Gallinacin-11 (GAL11) in Gallus gallus

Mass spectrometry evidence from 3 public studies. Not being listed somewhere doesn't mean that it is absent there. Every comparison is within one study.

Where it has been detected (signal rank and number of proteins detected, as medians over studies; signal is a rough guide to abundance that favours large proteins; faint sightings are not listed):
- egg vitelline membrane — no. 14 of 120 (1 study)
- midbrain — no. 1400 of 5800 (1 study)
- egg tooth — no. 920 of 1400 (1 study)